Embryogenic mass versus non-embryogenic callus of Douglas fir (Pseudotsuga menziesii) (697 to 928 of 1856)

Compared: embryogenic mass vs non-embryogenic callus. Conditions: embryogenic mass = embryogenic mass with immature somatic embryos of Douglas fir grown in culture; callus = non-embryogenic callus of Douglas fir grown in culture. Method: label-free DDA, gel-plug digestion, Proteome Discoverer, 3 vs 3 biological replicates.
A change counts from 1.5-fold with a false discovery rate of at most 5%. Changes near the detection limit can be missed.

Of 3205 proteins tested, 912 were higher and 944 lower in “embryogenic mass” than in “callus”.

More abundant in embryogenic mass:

| id | description | fold change | same direction in |
| --- | --- | --- | --- |
| PSME_00005358-RA | 40S ribosomal protein S24-1-like | 4.8-fold | 3/3 |
| PSME_00018601-RA | 40S ribosomal protein S25-2-like | 4.8-fold | 3/3 |
| PSME_00007711-RA | regulator of nonsense transcripts 1 homolog | 4.8-fold | 3/3 |
| PSME_00049840-RA | heat shock protein 90-2-like | 4.8-fold | 3/3 |
| PSME_00003888-RA | ER membrane protein complex subunit 1 | 4.8-fold | 3/3 |
| PSME_00005145-RA | ultraviolet-B receptor UVR8 | 4.6-fold | 3/3 |
| PSME_00002092-RA | heat shock protein 83-like | 4.6-fold | 3/3 |
| PSME_00015945-RA | beta-amylase 1, chloroplastic | 4.6-fold | 3/3 |
| PSME_00015864-RA | YTH domain-containing family protein 1 isoform X1 | 4.6-fold | 3/3 |
| PSME_00034041-RA | 5-methyltetrahydropteroyltriglutamate--homocysteine methyltransferase | 4.6-fold | 3/3 |
| PSME_00037317-RA | Uncharacterized protein TCM_006229 | 4.6-fold | 3/3 |
| PSME_00042204-RA | ubiquitin-conjugating enzyme E2 4 | 4.5-fold | 3/3 |
| PSME_00028954-RA | universal stress protein A-like protein-like | 4.5-fold | 3/3 |
| PSME_00003315-RA | proline-rich receptor-like protein kinase PERK1 | 4.5-fold | 3/3 |
| PSME_00046521-RA | ribonuclease 1-like | 4.5-fold | 3/3 |
| PSME_00028178-RA | retinol dehydrogenase 12-like | 4.4-fold | 2/2 |
| PSME_00000258-RA | 60S ribosomal protein L14-1 | 4.4-fold | 3/3 |
| PSME_00020578-RA | cell division control protein 48 homolog E-like | 4.4-fold | 3/3 |
| PSME_00032525-RA | probable histone-arginine methyltransferase 1.3 | 4.3-fold | 3/3 |
| PSME_00034634-RA | dolichyl-diphosphooligosaccharide--protein glycosyltransferase subunit STT3B | 4.3-fold | 3/3 |
| PSME_00010379-RA | not_annotated | 4.3-fold | 3/3 |
| PSME_00024602-RA | patellin-3 | 4.3-fold | 3/3 |
| PSME_00005603-RA | Asparagine synthetase 3 isoform 3 | 4.3-fold | 3/3 |
| PSME_00026768-RA | prolyl endopeptidase-like | 4.3-fold | 3/3 |
| PSME_00031044-RA | dnaJ protein homolog 2-like | 4.3-fold | 3/3 |
| PSME_00011509-RA | probable pyridoxal biosynthesis protein PDX1 | 4.3-fold | 3/3 |
| PSME_00031028-RA | UDP-glucuronic acid decarboxylase 2-like | 4.3-fold | 3/3 |
| PSME_00002566-RA | dihydrolipoyllysine-residue acetyltransferase component 4 of pyruvate dehydrogenase complex, chloroplastic | 4.3-fold | 3/3 |
| PSME_00017761-RA | 40S ribosomal protein S23 | 4.2-fold | 3/3 |
| PSME_00025339-RA | threonine dehydratase biosynthetic, chloroplastic-like | 4.2-fold | 3/3 |
| PSME_00032499-RA | CCR4-NOT transcription complex subunit 1-like isoform X3 | 4.2-fold | 3/3 |
| PSME_00003885-RA | probable dolichyl-diphosphooligosaccharide--protein glycosyltransferase subunit 3B | 4.2-fold | 3/3 |
| PSME_00010872-RA | protease Do-like 9 | 4.2-fold | 3/3 |
| PSME_00019300-RA | WEB family protein At3g02930, chloroplastic | 4.2-fold | 3/3 |
| PSME_00021849-RA | glycine-rich protein DOT1 | 4.2-fold | 3/3 |
| PSME_00007616-RA | 40S ribosomal protein SA | 4.2-fold | 3/3 |
| PSME_00012047-RA | dicarboxylate transporter 1, chloroplastic-like | 4.2-fold | 3/3 |
| PSME_00050444-RA | small ubiquitin-related modifier 1 | 4.2-fold | 3/3 |
| PSME_00052028-RA | phospholipase D alpha 1 | 4.2-fold | 3/3 |
| PSME_00039717-RA | conserved oligomeric Golgi complex subunit 5 | 4.2-fold | 3/3 |
| PSME_00024969-RA | FRIGIDA-like protein 3 | 4.1-fold | 3/3 |
| PSME_00028107-RA | UDP-glucose 6-dehydrogenase 4 | 4.1-fold | 3/3 |
| PSME_00000147-RA | aldo-keto reductase family 4 member C9 | 4.1-fold | 3/3 |
| PSME_00022064-RA | cyprosin | 4-fold | 3/3 |
| PSME_00001027-RA | coiled-coil domain-containing protein 25 | 4-fold | 3/3 |
| PSME_00016881-RA | 40S ribosomal protein S3a-like | 4-fold | 3/3 |
| PSME_00025239-RA | protein transport protein SEC23 | 4-fold | 3/3 |
| PSME_00026983-RA | vacuolar-sorting receptor 1-like | 4-fold | 3/3 |
| PSME_00033660-RA | probable histone H2A.7 | 4-fold | 3/3 |
| PSME_00002665-RA | poly | 4-fold | 3/3 |
| PSME_00009635-RA | glutathione S-transferase F10-like | 4-fold | 3/3 |
| PSME_00013966-RA | Aspartic proteinase Asp1 precursor, putative | 4-fold | 3/3 |
| PSME_00004672-RA | brefeldin A-inhibited guanine nucleotide-exchange protein 5 isoform X2 | 4-fold | 3/3 |
| PSME_00039428-RA | DEAD-box ATP-dependent RNA helicase 53 | 3.9-fold | 3/3 |
| PSME_00025338-RA | threonine dehydratase biosynthetic, chloroplastic | 3.9-fold | 3/3 |
| PSME_00017836-RA | Expansin A1, ALPHA 1.2,EXPA1 | 3.9-fold | 3/3 |
| PSME_00016578-RA | bilirubin oxidase-like | 3.9-fold | 3/3 |
| PSME_00056021-RA | eukaryotic translation elongation factor, putative | 3.9-fold | 3/3 |
| PSME_00037418-RA | mavicyanin | 3.9-fold | 3/3 |
| PSME_00017689-RA | pathogenesis-related protein 1-like protein | 3.9-fold | 3/3 |
| PSME_00015642-RA | staphylococcal nuclease domain-containing protein 1 | 3.8-fold | 3/3 |
| PSME_00001274-RA | arginine/serine-rich-splicing factor RSP41-like isoform X1 | 3.8-fold | 3/3 |
| PSME_00040767-RA | 60S ribosomal protein L7-2 | 3.8-fold | 3/3 |
| PSME_00048048-RA | probable serine/threonine-protein kinase mps1 | 3.8-fold | 3/3 |
| PSME_00020105-RA | dynamin-related protein 5A | 3.8-fold | 3/3 |
| PSME_00014907-RA | casein kinase I isoform delta-like | 3.8-fold | 3/3 |
| PSME_00011005-RA | importin beta-like SAD2 | 3.8-fold | 3/3 |
| PSME_00027127-RA | RNA-binding protein 47-like | 3.7-fold | 3/3 |
| PSME_00034306-RA | yth domain-containing protein, putative | 3.7-fold | 3/3 |
| PSME_00056615-RA | arogenate dehydratase/prephenate dehydratase 6, chloroplastic-like | 3.7-fold | 3/3 |
| PSME_00056819-RA | ribosomal L1 domain-containing protein 1 isoform X1 | 3.7-fold | 3/3 |
| PSME_00007659-RA | ER membrane protein complex subunit 7 homolog isoform X2 | 3.7-fold | 3/3 |
| PSME_00004401-RA | FRIGIDA-like protein 3 | 3.7-fold | 3/3 |
| PSME_00002662-RA | 60S ribosomal export protein NMD3 | 3.7-fold | 3/3 |
| PSME_00004953-RA | Cytochrome P450 76C4 | 3.7-fold | 3/3 |
| PSME_00006308-RA | nuclear cap-binding protein subunit 1 | 3.7-fold | 3/3 |
| PSME_00041882-RA | probable histone H2B.3 | 3.7-fold | 3/3 |
| PSME_00005372-RA | 40S ribosomal protein S3a-like | 3.7-fold | 3/3 |
| PSME_00025182-RA | Mitochondrial glycoprotein family protein, putative isoform 1 | 3.7-fold | 3/3 |
| PSME_00020679-RA | glutamate--tRNA ligase, cytoplasmic | 3.7-fold | 3/3 |
| PSME_00004026-RA | alanine:glyoxylate aminotransferase 2 family protein | 3.6-fold | 3/3 |
| PSME_00048393-RA | tRNA pseudouridine synthase A, mitochondrial-like | 3.6-fold | 3/3 |
| PSME_00029357-RA | RNA-binding protein 24-B | 3.6-fold | 3/3 |
| PSME_00012533-RA | 40S ribosomal protein S2-2-like | 3.6-fold | 3/3 |
| PSME_00037713-RA | 40S ribosomal protein S15-like | 3.6-fold | 3/3 |
| PSME_00026346-RA |  | 3.6-fold | 3/3 |
| PSME_00041607-RA | Uncharacterized protein TCM_039969 | 3.6-fold | 3/3 |
| PSME_00013554-RA | 4-alpha-glucanotransferase DPE2 isoform X2 | 3.6-fold | 3/3 |
| PSME_00015327-RA | coatomer subunit beta'-2 | 3.6-fold | 3/3 |
| PSME_00027427-RA | protein MATERNALLY EXPRESSED GENE 5-like | 3.5-fold | 2/2 |
| PSME_00044760-RA | protein LSM12 homolog A-like | 3.5-fold | 3/3 |
| PSME_00006579-RA | exportin-1 | 3.5-fold | 3/3 |
| PSME_00005438-RA | 60S ribosomal protein L17-2 | 3.5-fold | 3/3 |
| PSME_00048649-RA | heterogeneous nuclear ribonucleoprotein 1 | 3.5-fold | 3/3 |
| PSME_00020165-RA | SCY1-like protein 2 | 3.5-fold | 3/3 |
| PSME_00002449-RA | 60S ribosomal protein L7-2 | 3.5-fold | 3/3 |
| PSME_00008307-RA | BAG family molecular chaperone regulator 4 isoform X1 | 3.5-fold | 3/3 |
| PSME_00001492-RA | la protein 1 | 3.5-fold | 3/3 |
| PSME_00003150-RA | 60S ribosomal protein L4 | 3.5-fold | 3/3 |
| PSME_00022143-RA | nucleotide binding protein, putative | 3.5-fold | 3/3 |
| PSME_00056175-RA | translocase of chloroplast 120, chloroplastic-like isoform X1 | 3.5-fold | 3/3 |
| PSME_00015628-RA | 60S ribosomal protein L27-3 | 3.5-fold | 3/3 |
| PSME_00013739-RA | tubulin-folding cofactor D | 3.5-fold | 3/3 |
| PSME_00012180-RA | U-box domain-containing protein 72-like | 3.4-fold | 3/3 |
| PSME_00049805-RA |  | 3.4-fold | 3/3 |
| PSME_00054095-RA | phytoene dehydrogenase, chloroplastic/chromoplastic-like isoform X1 | 3.4-fold | 2/2 |
| PSME_00007702-RA | 60S ribosomal protein L28-2-like | 3.4-fold | 3/3 |
| PSME_00020687-RA | Periplasmic beta-glucosidase | 3.4-fold | 3/3 |
| PSME_00025842-RA | internal alternative NAD(P)H-ubiquinone oxidoreductase A1, mitochondrial-like | 3.4-fold | 3/3 |
| PSME_00044610-RA | putative 12-oxophytodienoate reductase 11 isoform X2 | 3.3-fold | 3/3 |
| PSME_00009929-RA | protein pleiotropic regulatory locus 1 | 3.3-fold | 3/3 |
| PSME_00002158-RA | DNA replication licensing factor MCM4 | 3.3-fold | 3/3 |
| PSME_00034555-RA | U3 small nucleolar RNA-interacting protein 2-like | 3.3-fold | 3/3 |
| PSME_00038632-RA | ribosomal L1 domain-containing protein 1 isoform X1 | 3.3-fold | 3/3 |
| PSME_00031053-RA | polyadenylate-binding protein RBP45 isoform X1 | 3.3-fold | 3/3 |
| PSME_00029161-RA | DNA repair protein recA homolog 3, mitochondrial isoform X1 | 3.3-fold | 3/3 |

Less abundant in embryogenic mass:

| id | name | fold change | same direction in |
| --- | --- | --- | --- |
| PSME_00005255-RA | ribulose-phosphate 3-epimerase, chloroplastic | 5.7-fold | 2/2 |
| PSME_00048091-RA | hydroquinone glucosyltransferase-like | 5.7-fold | 3/3 |
| PSME_00031945-RA | NAD(P)-binding rossmann-fold protein | 5.7-fold | 3/3 |
| PSME_00008345-RA | E3 ubiquitin-protein ligase RGLG2 | 5.6-fold | 3/3 |
| PSME_00045496-RA | 3-oxo-Delta(4,5)-steroid 5-beta-reductase | 5.5-fold | 3/3 |
| PSME_00017173-RA | probable aldo-keto reductase 1 | 5.5-fold | 3/3 |
| PSME_00037425-RA | transaldolase-like protein | 5.5-fold | 3/3 |
| PSME_00008912-RA | nicotinamidase 2 | 5.5-fold | 3/3 |
| PSME_00031234-RA | bifunctional 3-dehydroquinate dehydratase/shikimate dehydrogenase, chloroplastic-like | 5.5-fold | 3/3 |
| PSME_00000513-RA | protein DJ-1 homolog D-like isoform X2 | 5.5-fold | 3/3 |
| PSME_00009974-RA | Cyanate hydratase, putative | 5.5-fold | 2/2 |
| PSME_00000477-RA | chaperone protein ClpB1 | 5.4-fold | 3/3 |
| PSME_00006683-RA | caffeic acid 3-O-methyltransferase | 5.4-fold | 3/3 |
| PSME_00013324-RA | lipase-like PAD4 | 5.4-fold | 3/3 |
| PSME_00031808-RA | Uncharacterized protein isoform 1 | 5.4-fold | 3/3 |
| PSME_00018823-RA | ribulose-1,5-bisphosphate carboxylase/oxygenase large subunit (chloroplast) | 5.4-fold | 3/3 |
| PSME_00037375-RA | glucan endo-1,3-beta-glucosidase-like | 5.4-fold | 3/3 |
| PSME_00019283-RA | phosphoglucomutase, chloroplastic-like isoform X1 | 5.4-fold | 3/3 |
| PSME_00016123-RA | IAA-amino acid hydrolase ILR1-like 6 | 5.4-fold | 2/2 |
| PSME_00018905-RA | jasmonate O-methyltransferase-like | 5.4-fold | 3/3 |
| PSME_00046546-RA | geranylgeranyl diphosphate reductase, chloroplastic | 5.3-fold | 3/3 |
| PSME_00023908-RA | stem-specific protein TSJT1-like | 5.3-fold | 3/3 |
| PSME_00032975-RA | putative quinone-oxidoreductase homolog, chloroplastic | 5.3-fold | 2/2 |
| PSME_00045666-RA | primary amine oxidase-like | 5.3-fold | 3/3 |
| PSME_00022622-RA | probable xyloglucan endotransglucosylase/hydrolase | 5.3-fold | 2/2 |
| PSME_00002654-RA | probable inositol oxygenase | 5.2-fold | 3/3 |
| PSME_00032826-RA | nitrilase/nitrile hydratase NIT4A-like protein | 5.2-fold | 3/3 |
| PSME_00035104-RA | ferritin-3, chloroplastic | 5.2-fold | 3/3 |
| PSME_00002055-RA | pyruvate dehydrogenase E1 component subunit beta-2, mitochondrial | 5.2-fold | 3/3 |
| PSME_00036777-RA | tryptophan synthase beta chain 1-like | 5.2-fold | 3/3 |
| PSME_00031944-RA | not_annotated | 5.1-fold | 3/3 |
| PSME_00014875-RA | stress responsive A/B barrel domain protein | 5.1-fold | 3/3 |
| PSME_00011997-RA | plastidial pyruvate kinase 2 | 5-fold | 3/3 |
| PSME_00055637-RA | heat shock protein, putative | 5-fold | 3/3 |
| PSME_00003773-RA | malate synthase, glyoxysomal | 5-fold | 3/3 |
| PSME_00037641-RA | expansin-A4 | 5-fold | 3/3 |
| PSME_00017932-RA | glutathione S-transferase U17 | 4.9-fold | 3/3 |
| PSME_00044858-RA | CBS domain-containing protein DDB_G0289609-like | 4.9-fold | 3/3 |
| PSME_00044321-RA | isoflavone reductase-like protein | 4.9-fold | 3/3 |
| PSME_00030232-RA | probable aquaporin PIP2-8 | 4.9-fold | 3/3 |
| PSME_00003745-RA | L-gulonolactone oxidase | 4.9-fold | 3/3 |
| PSME_00005109-RA | probable linoleate 9S-lipoxygenase 5 | 4.8-fold | 3/3 |
| PSME_00046089-RA | UDP-glycosyltransferase 73C3-like | 4.7-fold | 2/2 |
| PSME_00028884-RA | heat shock 70 kDa protein 8 | 4.7-fold | 3/3 |
| PSME_00022861-RA | lysM and putative peptidoglycan-binding domain-containing protein 2-like | 4.7-fold | 3/3 |
| PSME_00041230-RA | beta-xylosidase/alpha-L-arabinofuranosidase 2 | 4.7-fold | 3/3 |
| PSME_00021432-RA |  | 4.7-fold | 3/3 |
| PSME_00028387-RA | blue copper protein-like | 4.6-fold | 3/3 |
| PSME_00046428-RA | cinnamoyl-CoA reductase 1 | 4.6-fold | 3/3 |
| PSME_00003232-RA | isoflavone reductase-like protein | 4.5-fold | 3/3 |
| PSME_00035259-RA | short-chain dehydrogenase reductase 2a-like | 4.5-fold | 3/3 |
| PSME_00045097-RA | glucan endo-1,3-beta-glucosidase 3 isoform X2 | 4.5-fold | 3/3 |
| PSME_00003039-RA | probable aquaporin PIP2-2 | 4.5-fold | 3/3 |
| PSME_00039819-RA | stress-related protein-like | 4.5-fold | 3/3 |
| PSME_00026944-RA | zinc finger CCCH domain-containing protein 24 | 4.5-fold | 3/3 |
| PSME_00034134-RA | replication factor C subunit 2 isoform X2 | 4.5-fold | 3/3 |
| PSME_00031210-RA | protein EARLY RESPONSIVE TO DEHYDRATION 15-like | 4.5-fold | 3/3 |
| PSME_00031819-RA | glutathione S-transferase omega-like 2 | 4.5-fold | 3/3 |
| PSME_00008919-RA | uninformative | 4.5-fold | 2/2 |
| PSME_00014570-RA | protein HOTHEAD-like isoform X2 | 4.5-fold | 3/3 |
| PSME_00012513-RA | glutamate decarboxylase 1 | 4.5-fold | 3/3 |
| PSME_00028317-RA | NADH-cytochrome b5 reductase-like protein | 4.5-fold | 3/3 |
| PSME_00019923-RA | peroxidase 31 | 4.5-fold | 2/2 |
| PSME_00034707-RA | isovaleryl-CoA dehydrogenase, mitochondrial | 4.5-fold | 3/3 |
| PSME_00045047-RA | protein YLS2-like | 4.5-fold | 3/3 |
| PSME_00036306-RA | basic 7S globulin 2 precursor small subunit, putative | 4.4-fold | 3/3 |
| PSME_00034384-RA | Isocitrate/isopropylmalate dehydrogenase family protein isoform 1 | 4.4-fold | 3/3 |
| PSME_00034015-RA | argininosuccinate synthase, chloroplastic-like | 4.4-fold | 3/3 |
| PSME_00017172-RA | probable aldo-keto reductase 1 isoform X3 | 4.4-fold | 3/3 |
| PSME_00019776-RA | aspartic proteinase nepenthesin-1-like | 4.3-fold | 2/2 |
| PSME_00016027-RA | peroxidase 12 | 4.3-fold | 3/3 |
| PSME_00006470-RA | methylthioribose-1-phosphate isomerase | 4.3-fold | 3/3 |
| PSME_00000494-RA | probable aminotransferase TAT2 isoform X2 | 4.3-fold | 3/3 |
| PSME_00046263-RA | probable E3 ubiquitin-protein ligase ARI2 | 4.3-fold | 3/3 |
| PSME_00034437-RA | uracil phosphoribosyltransferase | 4.3-fold | 3/3 |
| PSME_00017765-RA | 1,4-dihydroxy-2-naphthoyl-CoA synthase, peroxisomal isoform X1 | 4.3-fold | 3/3 |
| PSME_00028627-RA | probable xyloglucan endotransglucosylase/hydrolase protein B | 4.3-fold | 3/3 |
| PSME_00033245-RA | dihydroflavonol-4-reductase | 4.2-fold | 3/3 |
| PSME_00047708-RA | universal stress protein A-like protein | 4.2-fold | 3/3 |
| PSME_00003919-RA | GDP-mannose 3,5-epimerase 2 | 4.2-fold | 3/3 |
| PSME_00003116-RA | aromatic amino acid hydroxylase, partial | 4.2-fold | 3/3 |
| PSME_00026488-RA | Alpha-amylase isozyme 2A | 4.2-fold | 3/3 |
| PSME_00057035-RA | BAHD acyltransferase DCR | 4.2-fold | 2/2 |
| PSME_00000075-RA | alpha-mannosidase-like | 4.2-fold | 3/3 |
| PSME_00031252-RA | hypersensitive-induced response protein 1 | 4.2-fold | 3/3 |
| PSME_00005178-RA | beta-glucosidase 44-like | 4.2-fold | 3/3 |
| PSME_00018681-RA | NADH dehydrogenase | 4.2-fold | 3/3 |
| PSME_00045501-RA | probable ribokinase isoform X1 | 4.1-fold | 3/3 |
| PSME_00025480-RA | callose synthase 3 | 4.1-fold | 2/2 |
| PSME_00054597-RA | early nodulin-like protein 1 | 4.1-fold | 3/3 |
| PSME_00017291-RA | formate dehydrogenase, mitochondrial | 4.1-fold | 3/3 |
| PSME_00019907-RA | LOW QUALITY PROTEIN: probable nucleoredoxin 1 | 4.1-fold | 3/3 |
| PSME_00011639-RA | LOW QUALITY PROTEIN: CO(2)-response secreted protease | 4.1-fold | 2/2 |
| PSME_00046745-RA | malate dehydrogenase, mitochondrial-like | 4.1-fold | 3/3 |
| PSME_00005016-RA | pyruvate dehydrogenase (acetyl-transferring) kinase, mitochondrial | 4.1-fold | 3/3 |
| PSME_00036731-RA | purple acid phosphatase 4-like | 4.1-fold | 3/3 |
| PSME_00037724-RA | malate dehydrogenase, chloroplastic | 4.1-fold | 3/3 |
| PSME_00030196-RA | methyl-CpG-binding domain-containing protein 5 isoform X3 | 4.1-fold | 3/3 |
| PSME_00030911-RA | Nuclear transport factor 2 (NTF2) family protein | 4.1-fold | 3/3 |
| PSME_00019162-RA | probable L-ascorbate peroxidase 6, chloroplastic isoform X1 | 4.1-fold | 3/3 |
| PSME_00003425-RA | naringenin,2-oxoglutarate 3-dioxygenase-like | 4.1-fold | 3/3 |
| PSME_00021883-RA | probable aldo-keto reductase 4 | 4.1-fold | 3/3 |
| PSME_00039623-RA | ribulose-1,5 bisphosphate carboxylase/oxygenase large subunit N-methyltransferase, chloroplastic | 4.1-fold | 3/3 |
| PSME_00017472-RA | large proline-rich protein BAG6-like | 4-fold | 2/2 |
| PSME_00002003-RA | soluble inorganic pyrophosphatase 6, chloroplastic-like | 4-fold | 3/3 |
| PSME_00019978-RA | glutathione S-transferase U17-like | 4-fold | 2/2 |
| PSME_00002208-RA | lipoxygenase isoform X1 | 4-fold | 3/3 |
| PSME_00030167-RA | momilactone A synthase-like | 4-fold | 3/3 |
| PSME_00026274-RA | formate dehydrogenase, mitochondrial | 3.9-fold | 3/3 |
| PSME_00000125-RA | monocopper oxidase-like protein SKU5 | 3.9-fold | 3/3 |
| PSME_00007495-RA | bifunctional epoxide hydrolase 2 | 3.9-fold | 3/3 |
| PSME_00036537-RA | probable ribose-5-phosphate isomerase 3, chloroplastic | 3.9-fold | 3/3 |
| PSME_00008877-RA | (RS)-norcoclaurine 6-O-methyltransferase | 3.9-fold | 2/2 |
| PSME_00051936-RA | IAA-amino acid hydrolase ILR1-like 6 | 3.9-fold | 3/3 |
| PSME_00010271-RA | laccase-12 | 3.9-fold | 3/3 |
| PSME_00049016-RA | peroxidase 72-like | 3.8-fold | 2/2 |